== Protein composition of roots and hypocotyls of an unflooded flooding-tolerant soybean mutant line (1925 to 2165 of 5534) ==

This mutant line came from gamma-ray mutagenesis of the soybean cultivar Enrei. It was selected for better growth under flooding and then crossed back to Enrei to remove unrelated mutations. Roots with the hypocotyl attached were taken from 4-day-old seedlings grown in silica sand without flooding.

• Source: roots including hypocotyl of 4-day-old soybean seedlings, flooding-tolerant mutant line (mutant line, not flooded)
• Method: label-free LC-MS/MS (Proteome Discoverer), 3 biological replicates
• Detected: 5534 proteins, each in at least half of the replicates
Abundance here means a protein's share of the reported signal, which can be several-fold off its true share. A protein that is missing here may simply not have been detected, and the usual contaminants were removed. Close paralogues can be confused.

• LOC100793902, Fe2OG dioxygenase domain-containing protein [A0A0R0KVX2] [54 ppm]
• LOC100799901, K Homology domain-containing protein [A0A0R0EX89] [54 ppm]
• C6TJS1, TPR_REGION domain-containing protein [54 ppm]
• PR-10, Stress-induced protein SAM22 [P26987] [54 ppm]
• LOC100786089, Hydrolase_4 domain-containing protein [I1MSG4] [54 ppm]
• C6TJY3, Peroxidase [54 ppm]
• LOC100801782, Reticulon-like protein [I1KXW8] [54 ppm]
• GLYII-12, Lactamase_B domain-containing protein [A0A0R0ELP8] [54 ppm]
• GLYMA_02G165300, Pyruvate kinase [A0A0R0L5B0] [54 ppm]
• LOC100795195, Subtilisin-like protease [A0A0R0GGN1] [54 ppm]
• GLYMA_02G251000, Mitochondrial glycoprotein [I1JI24] [54 ppm]
• LOC100814162, Ubiquitin receptor RAD23 [I1NFH7] [54 ppm]
• LOC100806720, TIP120 domain-containing protein [K7L432] [54 ppm]
• LOC100527039, Pre-mRNA-processing factor 19 [I1NEN5] [53 ppm]
• GLYMA_05G043300, Protein-L-isoaspartate O-methyltransferase [I1K064] [53 ppm]
• GLYMA_06G094400, 14_3_3 domain-containing protein [A0A0R0JEI9] [53 ppm]
• LOC100779549, MPN domain-containing protein [I1NB01] [53 ppm]
• GLYMA_07G202100, GB1/RHD3-type G domain-containing protein [I1KLQ4] [53 ppm]
• GLYMA_16G033300, UDP-glycosyltransferases domain-containing protein [K7MF05] [53 ppm]
• GLYMA_05G057800, Bifunctional inhibitor/plant lipid transfer protein/seed storage helical domain-containing protein [A0A0R0JWL2] [53 ppm]
• LOC100779210, Acetohydroxy-acid synthase small subunit [K7KQP0] [53 ppm]
• GLYMA_07G040100, Subtilisin-like protease SBT1.4 [I1KHC9] [53 ppm]
• C6TFS5, Rieske domain-containing protein [53 ppm]
• LOC100777309, Carboxypeptidase [A0A0R0JCA1] [53 ppm]
• GLYMA_13G300300, Ribosomal_S7 domain-containing protein [I1M3W1] [53 ppm]
• LOC100811902, Vacuolar protein sorting-associated protein 35 [I1J8I8] [53 ppm]
• LOC100527293, Ribosomal_L18e/L15P domain-containing protein [C6T3W3] [53 ppm]
• GLYMA_08G046600, Prefoldin subunit 6 [I1KQC4] [52 ppm]
• C6SZN7, Thioredoxin domain-containing protein [52 ppm]
• LOC547734, Uncharacterized protein [I1L1Q3] [52 ppm]
• LOC100781350, Seryl-tRNA synthetase [I1NIY6] [52 ppm]
• WBb225L1.19, Coatomer subunit delta [I1LQ06] [52 ppm]
• Prx2b, Peroxidase [Q9XFI6] [52 ppm]
• LOC100802353, Amidohydro-rel domain-containing protein [I1JIW1] [52 ppm]
• LOC100812453, Leucyl-tRNA synthetase [I1J9U5] [52 ppm]
• LOC100789734, Protein kinase domain-containing protein [A0A0R4J4Q5] [52 ppm]
• LOC100810190, Protoporphyrinogen oxidase [A0A0R4J461] [52 ppm]
• LOC100790557, Thioredoxin reductase [K7LNQ6] [52 ppm]
• LOC100786026, COP9 signalosome complex subunit 6 [I1KFU0] [52 ppm]
• LOC100781128, Peptidylprolyl isomerase [I1N1Y9] [52 ppm]
• LOC100806538, Phosphopyruvate hydratase [I1M6B8] [52 ppm]
• LOC100790294, DUF7906 domain-containing protein [K7L3J1] [52 ppm]
• LOC100807264, Importin N-terminal domain-containing protein [I1KWS2] [52 ppm]
• GLYMA_05G103600, Peroxidase [A0A0R0JYS9] [52 ppm]
• LOC100798234, RRM domain-containing protein [A0A0R0G0X8] [51 ppm]
• LOC100792355, Uncharacterized protein [I1LPE4] [51 ppm]
• GLYMA_16G150300, Xyloglucan endotransglucosylase/hydrolase [A0A0R0FQV9] [51 ppm]
• LOC100788765, HP domain-containing protein [K7K9D0] [51 ppm]
• C6TI42, Uncharacterized protein [51 ppm]
• LOC100816517, ArsA/GET3 Anion-transporting ATPase-like domain-containing protein [I1KII8] [51 ppm]
• LOC100779979, Endoplasmic reticulum transmembrane protein [I1KJ86] [51 ppm]
• LOC100306092, Uncharacterized protein [A0A0R0J452] [51 ppm]
• C6TNC2, Dual specificity protein phosphatase 4 [51 ppm]
• GLYMA_20G187100, HMA domain-containing protein [A0A0R0EEE4] [51 ppm]
• LOC100820376, Argonaute 4 [K7N1Q0] [51 ppm]
• LOC100812565, UDP-glucose 4-epimerase [I1K694] [51 ppm]
• LOC100811863, Folylpolyglutamate synthase [K7M5A2] [51 ppm]
• D2DKE7, Diaminopimelate decarboxylase [51 ppm]
• LOC100793405, PKS_ER domain-containing protein [I1LU49] [51 ppm]
• LOC100796697, TOG domain-containing protein [I1JPB4] [51 ppm]
• GLYMA_03G131100, Epimerase domain-containing protein [A0A0R0KIG7] [51 ppm]
• LOC100500151, Single-stranded DNA binding protein Ssb-like OB fold domain-containing protein [C6T0P8] [51 ppm]
• LOC100806914, AP-4 complex subunit epsilon [K7MGK0] [51 ppm]
• LOC100813950, Protein kinase domain-containing protein [I1JQW0] [51 ppm]
• MPBQ-MT, 2-methyl-6-phytyl-1,4-benzoquinol methyltransferase [A0A1V0CIA1] [51 ppm]
• LOC100782747, Pyruvate decarboxylase [A0A0R0F259] [51 ppm]
• LOC100818905, RNA helicase [I1JKA6] [51 ppm]
• C6SVE0, Eukaryotic translation initiation factor 5A [51 ppm]
• LOC100816387, Fiber protein Fb15 [I1L1D9] [51 ppm]
• LOC100526985, Single-stranded DNA binding protein Ssb-like OB fold domain-containing protein [C6T2Y3] [51 ppm]
• PIP1-8, Aquaporin PIP1-8 [C6TEZ8] [51 ppm]
• LOC100796793, Galactokinase [I1KMP3] [51 ppm]
• GLYMA_11G175200, Peptidyl-prolyl cis-trans isomerase [A0A0R0HSJ5] [50 ppm]
• LOC100500267, Thioredoxin-like_fold domain-containing protein [C6T172] [50 ppm]
• LOC100816590, RRM domain-containing protein [K7K898] [50 ppm]
• C6TMD0, 50S ribosomal protein L5, chloroplastic [50 ppm]
• LOC100779587, Reticulon-like protein [A0A0R0K5J9] [50 ppm]
• GLYMA_13G101400, Hydrolase_4 domain-containing protein [A0A0R4J4M5] [50 ppm]
• LOC100499670, VAMP-like protein YKT61 [C6SVB1] [50 ppm]
• GLYMA_16G032900, Mitogen-activated protein kinase [I1MKS9] [50 ppm]
• LOC100500231, UBC core domain-containing protein [C6T129] [50 ppm]
• LOC100795029, Allantoinase [I1MEH3] [50 ppm]
• GLYMA_05G214200, V-type proton ATPase subunit E [I1K6B7] [50 ppm]
• GLYMA_13G229200, TOG domain-containing protein [A0A368UHE3] [50 ppm]
• LOC100804713, Nfu_N domain-containing protein [I1NJ75] [50 ppm]
• LOC100782753, Uncharacterized protein [A0A0R0F5U2] [49 ppm]
• LOC100807088, DUF642 domain-containing protein [I1MF39] [49 ppm]
• LOC100820087, Polysacc_synt_4 domain-containing protein [I1KS24] [49 ppm]
• LOC100792607, Uncharacterized protein [I1J4E1] [49 ppm]
• LOC100790913, Eukaryotic translation initiation factor 3 subunit F [I1LMP4] [49 ppm]
• LOC100780794, Eukaryotic translation initiation factor 4C [I1JRW5] [49 ppm]
• LOC100306618, Macrophage migration inhibitory factor [A0A0R0J3X4] [49 ppm]
• LOC100819679, Protein kinase domain-containing protein [I1K2C5] [49 ppm]
• LOC100776634, Peptidase_M3 domain-containing protein [I1J4X9] [49 ppm]
• LOC100779794, 40S ribosomal protein S16 [I1KM19] [49 ppm]
• C6TIR3, CREG-like beta-barrel domain-containing protein [49 ppm]
• GLYMA_05G043200, RRM domain-containing protein [A0A0R0JQU1] [49 ppm]
• GLYMA_06G133300, Cytochrome b5 heme-binding domain-containing protein [I1KAY1] [49 ppm]
• LOC100796687, Non-specific serine/threonine protein kinase [I1N4G7] [49 ppm]
• LOC100787885, EF-hand domain-containing protein [I1LA46] [49 ppm]
• PIP2-3, Uncharacterized protein [A0A0R0HUK1] [49 ppm]
• C6T5S2, Ribosomal_L18e/L15P domain-containing protein [49 ppm]
• GLYMA_17G125700, Chloroplast RNA binding protein [C6F119] [49 ppm]
• LOC100527508, Thioredoxin domain-containing protein [I1N4A4] [49 ppm]
• LOC100794160, ENTH domain-containing protein [I1KRS8] [49 ppm]
• LOC100782805, Transcription factor Pur-alpha 1 [C6TG15] [49 ppm]
• LOC100811247, caffeoyl-CoA O-methyltransferase [I1JE07] [49 ppm]
• LOC100785611, Ferredoxin [C6TNZ4] [49 ppm]
• LOC100797950, Protein-lysine N-methyltransferase GLYMA_18G292800 [I1N587] [49 ppm]
• C6SXH8, Heme-binding protein 2-like [49 ppm]
• LOC100782245, Protein arginine N-methyltransferase [A0A0R0K5D1] [49 ppm]
• LOC100793699, Glycosyltransferase [I1N1U5] [49 ppm]
• LOC100784636, Thaumatin-like protein [I1KQK1] [49 ppm]
• LOC100798469, RanBD1 domain-containing protein [I1LDC1] [48 ppm]
• accD, Acetyl-coenzyme A carboxylase carboxyl transferase subunit beta, chloroplastic [P49158] [48 ppm]
• LOC100814743, RRM domain-containing protein [A0A0R4J3N9] [48 ppm]
• LOC100790801, Serine/threonine-protein phosphatase 2A 55 kDa regulatory subunit B [I1M5D7] [48 ppm]
• LOC100817481, Amidohydro-rel domain-containing protein [I1N512] [48 ppm]
• LOC100787131, RuvB-like helicase [I1KYT6] [48 ppm]
• LOC100779323, Uncharacterized protein [I1JHQ6] [48 ppm]
• LOC100779306, Oxalate--CoA ligase [I1L367] [48 ppm]
• LOC100778716, Cysteine proteinase [C6TDZ7] [48 ppm]
• LOC100814910, Glucose-1-phosphate adenylyltransferase [I1K764] [48 ppm]
• LOC100791628, Germin-like protein [I1NBL9] [48 ppm]
• C6TGK4, PKS_ER domain-containing protein [48 ppm]
• 2ODDC23, Homoarginine-6-hydroxylase 2-ODD-C23 [A0A0R4J5R0] [48 ppm]
• GLYMA_07G125900, Acid phosphatase [I1KJR7] [48 ppm]
• LOC100816810, 6-phosphogluconate dehydrogenase NADP-binding domain-containing protein [I1K4B0] [48 ppm]
• LOC100818152, Abhydrolase_2 domain-containing protein [C6TE76] [48 ppm]
• GLYMA_09G126300, Pyruvate kinase [A0A368UKJ9] [48 ppm]
• LOC100790723, Exocyst complex component SEC5 [K7LKS0] [48 ppm]
• LOC100787165, Cysteine proteinase [A0A0R4J5M9] [47 ppm]
• LOC100820568, CTLH domain-containing protein [I1M296] [47 ppm]
• LOC100818188, 3-hydroxyisobutyryl-CoA hydrolase [C6THR1] [47 ppm]
• LOC100799903, AB hydrolase-1 domain-containing protein [I1NB78] [47 ppm]
• GLYMA_09G273300, Protein kinase domain-containing protein [I1L6Y8] [47 ppm]
• LOC100798786, Xpo1 domain-containing protein [I1MTN1] [47 ppm]
• LOC100527672, MICOS complex subunit MIC10 [I1KG00] [47 ppm]
• C6T7Q7, Serine/threonine-protein kinase BSK1-like TPR repeats domain-containing protein [47 ppm]
• LOC100792252, 33 kDa subunit of oxygen evolving system of photosystem II [I1MNK0] [47 ppm]
• LOC100816288, Uncharacterized protein [I1JZH6] [47 ppm]
• C6TD30, NmrA domain-containing protein [47 ppm]
• LOC100790907, RRM domain-containing protein [I1JS33] [47 ppm]
• PIP2-11, Uncharacterized protein [A0A0R0G0H4] [46 ppm]
• LOC100500192, CXXC motif containing zinc binding protein [C6T0W7] [46 ppm]
• GLYMA_13G002500, ABC transporter domain-containing protein [I1LXJ6] [46 ppm]
• LOC100809646, Phosphopyruvate hydratase [I1N1N3] [46 ppm]
• GLYMA_07G002300, V-ATPase 69 kDa subunit [I1KG34] [46 ppm]
• GLYMA_08G152800, LRRNT_2 domain-containing protein [K7L6W0] [46 ppm]
• LOC100796209, Probable bifunctional methylthioribulose-1-phosphate dehydratase/enolase-phosphatase E1 [I1LV18] [46 ppm]
• nad2, NADH dehydrogenase subunit 2 [M1FPG4] [46 ppm]
• LOC100799923, PKS_ER domain-containing protein [I1LV40] [46 ppm]
• LOC100305886, Ferredoxin [C6SX14] [46 ppm]
• LOC100805445, Importin N-terminal domain-containing protein [I1K672] [46 ppm]
• LOC100783753, Sacchrp_dh_NADP domain-containing protein [K7L8K5] [46 ppm]
• LOC100305622, HMA domain-containing protein [C6SVX9] [46 ppm]
• LOC100784651, Clathrin heavy chain [I1J8Z9] [46 ppm]
• LOC100795917, Proteasome-associated protein ECM29 homolog [A0A0R0G8R3] [46 ppm]
• LOC100790481, Proteasome subunit alpha type [I1MN39] [46 ppm]
• GLYMA_01G209400, 40S ribosomal protein S30 [I1J9W0] [46 ppm]
• LOC100804178, Peroxisome biogenesis protein 22 [I1LU78] [46 ppm]
• GLYMA_18G220600, Epimerase domain-containing protein [K7MTZ4] [46 ppm]
• LOC100782796, Nucleoid-associated protein [I1LT58] [46 ppm]
• LOC100814486, Phospholipase D [I1LI58] [46 ppm]
• GLYMA_08G356000, Alba domain-containing protein [A0A0R0IXP9] [46 ppm]
• LOC100799658, CAAX prenyl protease [A0A0R0IM79] [46 ppm]
• GLYMA_15G186100, CMP/dCMP-type deaminase domain-containing protein [A0A0R0GCM7] [45 ppm]
• LOC100799223, Nicotinate phosphoribosyltransferase [I1K246] [45 ppm]
• GLYMA_15G089300, Lipase_GDSL domain-containing protein [A0A368UGZ7] [45 ppm]
• LOC100776220, RRM domain-containing protein [K7KWT9] [45 ppm]
• C6SX21, Low-density receptor-like protein [45 ppm]
• LOC100781100, Eukaryotic translation initiation factor 3 subunit I [I1L5T1] [45 ppm]
• LOC100817424, Starch synthase, chloroplastic/amyloplastic [I1MKC8] [45 ppm]
• GLYMA_04G190100, RRM domain-containing protein [I1JXD7] [45 ppm]
• LOC100812354, Cystathionine beta-lyase, chloroplastic [A0A0R0EMR0] [45 ppm]
• LOC100781382, DUF3456 domain-containing protein [I1K7B2] [45 ppm]
• GLYMA_07G193600, Tyrosinase copper-binding domain-containing protein [A0A0R0JCW2] [45 ppm]
• C6SZ41, Single-stranded DNA binding protein Ssb-like OB fold domain-containing protein [45 ppm]
• GLYMA_04G247700, Delta-aminolevulinic acid dehydratase [A0A0R0KHB4] [45 ppm]
• LOC100784721, Nop domain-containing protein [I1LJA4] [45 ppm]
• C6T5B5, GDT1 family protein [45 ppm]
• LOC100803464, LanC-like protein GCL2 [I1LS05] [45 ppm]
• LOC100789813, Protein kinase domain-containing protein [I1L6C2] [45 ppm]
• LOC100812958, PCI domain-containing protein [I1KIH3] [45 ppm]
• LOC100792325, Phenylalanine--tRNA ligase [I1LJD2] [45 ppm]
• LOC100787662, Uncharacterized protein [I1KXQ3] [45 ppm]
• LOC100779857, Acyl-activating enzyme 5, peroxisomal [I1JHQ7] [45 ppm]
• GLYMA_08G111000, Beta-galactosidase [Q6X0N7] [45 ppm]
• GLYMA_09G281900, Isoliquiritigenin 2'-O-methyltransferase [I1L776] [45 ppm]
• LOC100500111, UMP-CMP kinase [I1JMI6] [45 ppm]
• GLYMA_20G117100, glutamine--tRNA ligase [I1NFK8] [45 ppm]
• LOC100790783, Methyltransferase PMT26 [I1K510] [45 ppm]
• LOC100797105, S5 DRBM domain-containing protein [I1K5K3] [45 ppm]
• LOC100786456, Tropinone reductase I [A0A0R0F1L5] [44 ppm]
• LOC100782692, Ribonuclease [I1KP14] [44 ppm]
• LOC100809972, Aldose 1-epimerase [I1L456] [44 ppm]
• GLYMA_08G115800, 14_3_3 domain-containing protein [A0A0R4J3S4] [44 ppm]
• LOC100527451, CHCH domain-containing protein [C6T4D3] [44 ppm]
• LOC100802014, Ubiquitin carboxyl-terminal hydrolase [I1LBV4] [44 ppm]
• LOC100795575, PKS_ER domain-containing protein [C6TB56] [44 ppm]
• LOC100799931, Purple acid phosphatase [G0T437] [44 ppm]
• LOC100779813, Abhydrolase_3 domain-containing protein [I1MQ52] [44 ppm]
• LOC100527097, Bet_v_1 domain-containing protein [C6T3A2] [44 ppm]
• LOC100791692, Plasma membrane ATPase [I1M9S1] [44 ppm]
• Q8W0V9, 24 kDa protein SC24 [44 ppm]
• LOC100818371, C2 domain-containing protein [I1JNI2] [44 ppm]
• LOC100796587, SUN domain-containing protein [I1M0G8] [43 ppm]
• GLYMA_02G066100, Aspartate kinase [I1JCZ5] [43 ppm]
• LOC100797189, MO25-like protein [I1L007] [43 ppm]
• LOC100803124, Proteasome subunit alpha type [I1LSZ7] [43 ppm]
• LOC100790380, Large ribosomal subunit protein uL4c [I1JMQ2] [43 ppm]
• LOC100819867, Carbamoyl-phosphate synthase (glutamine-hydrolyzing) [K7M387] [43 ppm]
• LOC100794248, S-adenosylmethionine synthase [I1JPQ2] [43 ppm]
• LOC100805941, 4-hydroxy-3-methylbut-2-enyl diphosphate reductase [I1LJH2] [43 ppm]
• LOC100802143, T-complex protein 1 subunit gamma [I1MQD0] [43 ppm]
• GLYMA_19G245400, Chitinase [I1NCA0] [43 ppm]
• LOC100814521, Delta(24)-sterol reductase [I1LPL0] [43 ppm]
• LOC100789212, AB hydrolase-1 domain-containing protein [I1K9B3] [43 ppm]
• GLYMA_03G261100, Component of oligomeric Golgi complex 4 [I1JS41] [43 ppm]
• LOC100796064, OBG-type G domain-containing protein [I1KBB9] [43 ppm]
• IQD17, DUF4005 domain-containing protein [A0A0R0JAW2] [43 ppm]
• GLYMA_06G056000, Uncharacterized protein [I1K8G3] [43 ppm]
• LOC100811344, 4-coumarate--CoA ligase-like 5 [I1MBZ0] [43 ppm]
• LOC100806342, Aamy domain-containing protein [K7KU93] [43 ppm]
• LOC100777522, Beta-adaptin-like protein [I1JAF7] [43 ppm]
• GLYMA_15G170200, Translation machinery-associated protein 22 [I1MH79] [43 ppm]
• C6T1E0, ACB domain-containing protein [43 ppm]
• LOC100807408, AAA domain-containing protein [I1K7F0] [43 ppm]
• LOC100806656, AAA domain-containing protein [I1LQN8] [43 ppm]
• LOC100811391, E1 ubiquitin-activating enzyme [K7KA83] [43 ppm]
• LOC100777972, Uncharacterized protein [I1JT95] [43 ppm]
• LOC100813121, SAM domain-containing protein [I1KB42] [42 ppm]
• LOC100807452, Cytochrome b5 heme-binding domain-containing protein [K7MIH4] [42 ppm]
• LOC100807623, Electron transfer flavoprotein-ubiquinone oxidoreductase [A0A0R0FVX7] [42 ppm]
• LOC100808549, Ribosomal protein [I1L5L1] [42 ppm]
• LOC100804850, Methylcrotonoyl-CoA carboxylase subunit alpha, mitochondrial [A0A0R0HXH4] [42 ppm]
• LOC100792812, Tryptophan synthase [I1JFS9] [42 ppm]
• LOC100805275, Sulfate adenylyltransferase [I1LWX5] [42 ppm]
• F8SMC4, 1-aminocyclopropane-1-carboxylate oxidase [42 ppm]
• LOC100801376, Ubiquinone biosynthesis protein [I1LY75] [42 ppm]
• LOC100781504, Coatomer subunit alpha [I1LJ90] [42 ppm]